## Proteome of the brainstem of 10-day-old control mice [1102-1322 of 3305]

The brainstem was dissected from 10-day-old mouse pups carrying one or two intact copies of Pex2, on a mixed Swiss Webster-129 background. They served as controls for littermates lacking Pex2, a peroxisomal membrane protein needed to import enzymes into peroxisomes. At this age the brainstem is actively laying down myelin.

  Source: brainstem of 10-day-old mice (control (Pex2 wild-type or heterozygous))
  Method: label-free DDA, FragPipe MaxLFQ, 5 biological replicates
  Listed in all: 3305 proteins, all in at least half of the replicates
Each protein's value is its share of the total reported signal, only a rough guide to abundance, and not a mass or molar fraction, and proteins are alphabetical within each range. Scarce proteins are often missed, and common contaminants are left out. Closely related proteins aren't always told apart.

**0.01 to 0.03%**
  Aacs, Acetoacetyl-CoA synthetase [Q9D2R0]
  Abce1, ATP-binding cassette sub-family E member 1 [P61222]
  Abhd12, Lysophosphatidylserine lipase ABHD12 [Q99LR1]
  Abi2, Abl interactor 2 [P62484]
  Abr, Active breakpoint cluster region-related protein [Q5SSL4]
  Acaca, Acetyl-CoA carboxylase 1 [Q5SWU9]
  Acadvl, Very long-chain specific acyl-CoA dehydrogenase, mitochondrial [P50544]
  Acox1, Peroxisomal acyl-coenzyme A oxidase 1 [Q9R0H0]
  Acsf2, Medium-chain acyl-CoA ligase ACSF2, mitochondrial [Q8VCW8]
  Acyp1, Acylphosphatase-1 [P56376]
  Add2, Beta-adducin [Q9QYB8]
  Add3, Gamma-adducin [Q9QYB5]
  Adss2, Adenylosuccinate synthetase isozyme 2 [P46664]
  Agpat3, 1-acyl-sn-glycerol-3-phosphate acyltransferase gamma [Q9D517]
  Aimp2, Aminoacyl tRNA synthase complex-interacting multifunctional protein 2 [Q8R010]
  Alyref, THO complex subunit 4 [O08583]
  Ap1g1, AP-1 complex subunit gamma-1 [P22892]
  Apoa1, Apolipoprotein A-I [Q00623]
  App, Amyloid-beta precursor protein [P12023]
  Arcn1, Coatomer subunit delta [Q5XJY5]
  Arf6, ADP-ribosylation factor 6 [P62331]
  Atcay, Caytaxin [Q8BHE3]
  Atp5if1, ATPase inhibitor, mitochondrial [O35143]
  Bsn, Protein bassoon [O88737]
  Cacna2d2, Voltage-dependent calcium channel subunit alpha-2/delta-2 [Q6PHS9]
  Cadm1, Cell adhesion molecule 1 [Q8R5M8]
  Camk4, Calcium/calmodulin-dependent protein kinase type IV [P08414]
  Capn2, Calpain-2 catalytic subunit [O08529]
  Carhsp1, Calcium-regulated heat stable protein 1 [Q9CR86]
  Cdh2, Cadherin-2 [P15116]
  Copg1, Coatomer subunit gamma-1 [Q9QZE5]
  Cops2, COP9 signalosome complex subunit 2 [P61202]
  Cops5, COP9 signalosome complex subunit 5 [O35864]
  Cox7c, Cytochrome c oxidase subunit 7C, mitochondrial [P17665]
  Cpe, Carboxypeptidase E [Q00493]
  Cpne6, Copine-6 [Q9Z140]
  Crabp1, Cellular retinoic acid-binding protein 1 [P62965]
  Crk, Adapter molecule crk [Q64010]
  Ctbp1, C-terminal-binding protein 1 [O88712]
  Czib, CXXC motif containing zinc binding protein [Q8BHG2]
  Dazap1, DAZ-associated protein 1 [Q9JII5]
  Dcaf7, DDB1- and CUL4-associated factor 7 [P61963]
  Dctn2, Dynactin subunit 2 [Q99KJ8]
  Dcx, Neuronal migration protein doublecortin [O88809]
  Ddb1, DNA damage-binding protein 1 [Q3U1J4]
  Dhcr7, 7-dehydrocholesterol reductase [O88455]
  Dhx15, ATP-dependent RNA helicase DHX15 [O35286]
  Diras1, GTP-binding protein Di-Ras1 [Q91Z61]
  Dpp3, Dipeptidyl peptidase 3 [Q99KK7]
  Dusp3, Dual specificity protein phosphatase 3 [Q9D7X3]
  Dync1i1, Cytoplasmic dynein 1 intermediate chain 1 [O88485]
  Eif3e, Eukaryotic translation initiation factor 3 subunit E [P60229]
  Eif4a3, Eukaryotic initiation factor 4A-III [Q91VC3]
  Eif4g2, Eukaryotic translation initiation factor 4 gamma 2 [Q62448]
  Eml1, Echinoderm microtubule-associated protein-like 1 [Q05BC3]
  Eml2, Echinoderm microtubule-associated protein-like 2 [Q7TNG5]
  Erlin2, Erlin-2 [Q8BFZ9]
  Etf1, Eukaryotic peptide chain release factor subunit 1 [Q8BWY3]
  Ezr, Ezrin [P26040]
  Fads2, Acyl-CoA 6-desaturase [Q9Z0R9]
  Fam162a, Protein FAM162A [Q9D6U8]
  Farsb, Phenylalanine--tRNA ligase beta subunit [Q9WUA2]
  Flot1, Flotillin-1 [O08917]
  Flot2, Flotillin-2 [Q60634]
  Fn3k, Fructosamine-3-kinase [Q9ER35]
  Fubp1, Far upstream element-binding protein 1 [Q91WJ8]
  Fxr2, RNA-binding protein FXR2 [Q9WVR4]
  Gabrg2, Gamma-aminobutyric acid receptor subunit gamma-2 [P22723]
  Gad1, Glutamate decarboxylase 1 [P48318]
  Galk1, Galactokinase [Q9R0N0]
  Gdpd1, Lysophospholipase D GDPD1 [Q9CRY7]
  Gk, Glycerol kinase [Q64516]
  Gmps, GMP synthase [glutamine-hydrolyzing] [Q3THK7]
  Gnaz, Guanine nucleotide-binding protein G(z) subunit alpha [O70443]
  Gnb5, Guanine nucleotide-binding protein subunit beta-5 [P62881]
  Gphn, Gephyrin [Q8BUV3]
  Gspt1, Eukaryotic peptide chain release factor GTP-binding subunit ERF3A [Q8R050]
  Gsta4, Glutathione S-transferase A4 [P24472]
  H2ac20, Histone H2A type 2-C [Q64523]
  H3-5, Histone H3.3C [P02301]
  Hagh, Hydroxyacylglutathione hydrolase, mitochondrial [Q99KB8]
  Hap1, Huntingtin-associated protein 1 [O35668]
  Hdac2, Histone deacetylase 2 [P70288]
  Hebp1, Heme-binding protein 1 [Q9R257]
  Hibadh, 3-hydroxyisobutyrate dehydrogenase, mitochondrial [Q99L13]
  Hip1, Huntingtin-interacting protein 1 [Q8VD75]
  Hmgb3, High mobility group protein B3 [O54879]
  Hnrnpf, Heterogeneous nuclear ribonucleoprotein F [Q9Z2X1]
  Hsdl2, Hydroxysteroid dehydrogenase-like protein 2 [Q2TPA8]
  Ilf3, Interleukin enhancer-binding factor 3 [Q9Z1X4]
  Itgb1, Integrin beta-1 [P09055]
  Ivd, Isovaleryl-CoA dehydrogenase, mitochondrial [Q9JHI5]
  Kcnab2, Voltage-gated potassium channel subunit beta-2 [P62482]
  Khsrp, Far upstream element-binding protein 2 [Q3U0V1]
  Klc1, Kinesin light chain 1 [O88447]
  Lamp2, Lysosome-associated membrane glycoprotein 2 [P17047]
  Lin7c, Protein lin-7 homolog C [O88952]
  Llgl1, Lethal(2) giant larvae protein homolog 1 [Q80Y17]
  Lmnb2, Lamin-B2 [P21619]
  Lta4h, Leukotriene A-4 hydrolase [P24527]
  Mat2a, S-adenosylmethionine synthase isoform type-2 [Q3THS6]
  Metap2, Methionine aminopeptidase 2 [O08663]
  Mlec, Malectin [Q6ZQI3]
  Mob4, MOB-like protein phocein [Q6PEB6]
  Mtap, S-methyl-5'-thioadenosine phosphorylase [Q9CQ65]
  Mtdh, Protein LYRIC [Q80WJ7]
  Mtnd1, NADH-ubiquinone oxidoreductase chain 1 [P03888]
  Mtnd5, NADH-ubiquinone oxidoreductase chain 5 [P03921]
  Mydgf, Myeloid-derived growth factor [Q9CPT4]
  Myh9, Myosin-9 [Q8VDD5]
  Myo18a, Unconventional myosin-XVIIIa [Q9JMH9]
  Ndufaf2, NADH dehydrogenase [ubiquinone] 1 alpha subcomplex assembly factor 2 [Q59J78]
  Ndufb7, NADH dehydrogenase [ubiquinone] 1 beta subcomplex subunit 7 [Q9CR61]
  Nherf1, Na(+)/H(+) exchange regulatory cofactor NHE-RF1 [P70441]
  Nit2, Omega-amidase NIT2 [Q9JHW2]
  Nsdhl, Sterol-4-alpha-carboxylate 3-dehydrogenase, decarboxylating [Q9R1J0]
  Omg, Oligodendrocyte-myelin glycoprotein [Q63912]
  Osbpl1a, Oxysterol-binding protein-related protein 1 [Q91XL9]
  Oxr1, Oxidation resistance protein 1 [Q4KMM3]
  Pafah1b2, Platelet-activating factor acetylhydrolase IB subunit alpha2 [Q61206]
  Pak3, Serine/threonine-protein kinase PAK 3 [Q61036]
  Pcmt1, Protein-L-isoaspartate(D-aspartate) O-methyltransferase [P23506]
  Pdcd5, Programmed cell death protein 5 [P56812]
  Pea15, Astrocytic phosphoprotein PEA-15 [Q62048]
  Phf24, PHD finger protein 24 [Q80TL4]
  Pi4ka, Phosphatidylinositol 4-kinase alpha [E9Q3L2]
  Pip4k2b, Phosphatidylinositol 5-phosphate 4-kinase type-2 beta [Q80XI4]
  Pls3, Plastin-3 [Q99K51]
  Por, NADPH--cytochrome P450 reductase [P37040]
  Ppp2r5e, Serine/threonine-protein phosphatase 2A 56 kDa regulatory subunit epsilon isoform [Q61151]
  Ppp3r1, Calcineurin subunit B type 1 [Q63810]
  Prkcb, Protein kinase C beta type [P68404]
  Prmt5, Protein arginine N-methyltransferase 5 [Q8CIG8]
  Prpf8, Pre-mRNA-processing-splicing factor 8 [Q99PV0]
  Psmb2, Proteasome subunit beta type-2 [Q9R1P3]
  Pycr2, Pyrroline-5-carboxylate reductase 2 [Q922Q4]
  Pycr3, Pyrroline-5-carboxylate reductase 3 [Q9DCC4]
  Rab35, Ras-related protein Rab-35 [Q6PHN9]
  Rabl6, Rab-like protein 6 [Q5U3K5]
  Rbm39, RNA-binding protein 39 [Q8VH51]
  Rbp1, Retinol-binding protein 1 [Q00915]
  Rdx, Radixin [P26043]
  Rhot1, Mitochondrial Rho GTPase 1 [Q8BG51]
  Rnf14, E3 ubiquitin-protein ligase RNF14 [Q9JI90]
  Rrbp1, Ribosome-binding protein 1 [Q99PL5]
  Sacm1l, Phosphatidylinositol-3-phosphatase SAC1 [Q9EP69]
  Scarb2, Lysosome membrane protein 2 [O35114]
  Sec61b, Protein transport protein Sec61 subunit beta [Q9CQS8]
  Septin9, Septin-9 [Q80UG5]
  Serpinb6, Serpin B6 [Q60854]
  Slc2a1, Solute carrier family 2, facilitated glucose transporter member 1 [P17809]
  Slc38a3, Sodium-coupled neutral amino acid transporter 3 [Q9DCP2]
  Slc8a1, Sodium/calcium exchanger 1 [P70414]
  Snrnp70, U1 small nuclear ribonucleoprotein 70 kDa [Q62376]
  Snrpa, U1 small nuclear ribonucleoprotein A [Q62189]
  Snu13, NHP2-like protein 1 [Q9D0T1]
  Snx2, Sorting nexin-2 [Q9CWK8]
  Ssr1, Translocon-associated protein subunit alpha [Q9CY50]
  Stx7, Syntaxin-7 [O70439]
  Surf4, Surfeit locus protein 4 [Q64310]
  Tagln2, Transgelin-2 [Q9WVA4]
  Tars1, Threonine--tRNA ligase 1, cytoplasmic [Q9D0R2]
  Tbca, Tubulin-specific chaperone A [P48428]
  Tfrc, Transferrin receptor protein 1 [Q62351]
  Tln1, Talin-1 [P26039]
  Tmem163, Transmembrane protein 163 [Q8C996]
  Tmpo, Lamina-associated polypeptide 2, isoforms beta/delta/epsilon/gamma [Q61029]
  Tmx3, Protein disulfide-isomerase TMX3 [Q8BXZ1]
  Tpp1, Tripeptidyl-peptidase 1 [O89023]
  Trim2, Tripartite motif-containing protein 2 [Q9ESN6]
  Tsn, Translin [Q62348]
  Tspan2, Tetraspanin-2 [Q922J6]
  Uba2, SUMO-activating enzyme subunit 2 [Q9Z1F9]
  Ube2o, (E3-independent) E2 ubiquitin-conjugating enzyme UBE2O [Q6ZPJ3]
  Uso1, General vesicular transport factor p115 [Q9Z1Z0]
  Usp9x, Ubiquitin carboxyl-terminal hydrolase 9X [P70398]
  Vars1, Valine--tRNA ligase [Q9Z1Q9]
  Vbp1, Prefoldin subunit 3 [P61759]
  Xpnpep1, Xaa-Pro aminopeptidase 1 [Q6P1B1]
  Zc2hc1a, Zinc finger C2HC domain-containing protein 1A [Q8BJH1]

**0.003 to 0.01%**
  Adprh, ADP-ribosylhydrolase ARH1 [P54923]
  Apmap, Adipocyte plasma membrane-associated protein [Q9D7N9]
  Arl2, ADP-ribosylation factor-like protein 2 [Q9D0J4]
  Atp1b3, Sodium/potassium-transporting ATPase subunit beta-3 [P97370]
  Atxn2, Ataxin-2 [O70305]
  Dctn4, Dynactin subunit 4 [Q8CBY8]
  Dmxl2, DmX-like protein 2 [Q8BPN8]
  Dnm2, Dynamin-2 [P39054]
  Ehd3, EH domain-containing protein 3 [Q9QXY6]
  Emc4, ER membrane protein complex subunit 4 [Q9CZX9]
  Fam98b, Protein FAM98B [Q80VD1]
  Farsa, Phenylalanine--tRNA ligase alpha subunit [Q8C0C7]
  Fbl, rRNA 2'-O-methyltransferase fibrillarin [P35550]
  Fhl1, Four and a half LIM domains protein 1 [P97447]
  Fsd1, Fibronectin type III and SPRY domain-containing protein 1 [Q7TPM6]
  Ide, Insulin-degrading enzyme [Q9JHR7]
  Lman1, Protein ERGIC-53 [Q9D0F3]
  Manf, Mesencephalic astrocyte-derived neurotrophic factor [Q9CXI5]
  Mapk9, Mitogen-activated protein kinase 9 [Q9WTU6]
  Mpi, Mannose-6-phosphate isomerase [Q924M7]
  Mrps34, Small ribosomal subunit protein mS34 [Q9JIK9]
  Nudt21, Cleavage and polyadenylation specificity factor subunit 5 [Q9CQF3]
  Papss1, Bifunctional 3'-phosphoadenosine 5'-phosphosulfate synthase 1 [Q60967]
  Pcbp3, Poly(rC)-binding protein 3 [P57722]
  Pcyox1, Prenylcysteine oxidase 1 [Q9CQF9]
  Pgap1, GPI inositol-deacylase [Q3UUQ7]
  Picalm, Phosphatidylinositol-binding clathrin assembly protein [Q7M6Y3]
  Ptbp2, Polypyrimidine tract-binding protein 2 [Q91Z31]
  Rars1, Arginine--tRNA ligase, cytoplasmic [Q9D0I9]
  Rbbp4, Histone-binding protein RBBP4 [Q60972]
  Rgs7, Regulator of G-protein signaling 7 [O54829]
  Snx12, Sorting nexin-12 [O70493]
  Ssb, Lupus La protein homolog [P32067]
  Sv2c, Synaptic vesicle glycoprotein 2C [Q69ZS6]
  Them4, Acyl-coenzyme A thioesterase THEM4 [Q3UUI3]
  Timm50, Mitochondrial import inner membrane translocase subunit TIM50 [Q9D880]
  Tmem30a, Cell cycle control protein 50A [Q8VEK0]
  Trio, Triple functional domain protein [Q0KL02]
  Ttc9, Tetratricopeptide repeat protein 9A [Q3V038]
  Uba5, Ubiquitin-like modifier-activating enzyme 5 [Q8VE47]
  Wbp2, WW domain-binding protein 2 [P97765]